== WDR73, WD repeat domain 73 in Chlorocebus sabaeus ==

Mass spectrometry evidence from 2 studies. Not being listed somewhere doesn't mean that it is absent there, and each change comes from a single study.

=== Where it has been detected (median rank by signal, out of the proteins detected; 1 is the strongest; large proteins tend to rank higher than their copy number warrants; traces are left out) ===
* Vero E6 cells (Chlorocebus sabaeus with Severe acute respiratory syndrome coronavirus 2)  rank 4000 of 6100 (1 study)
* Vero E6 cells  rank 4100 of 6100 (1 study)
* COS-7 cells  rank 5500 of 7900 (1 study)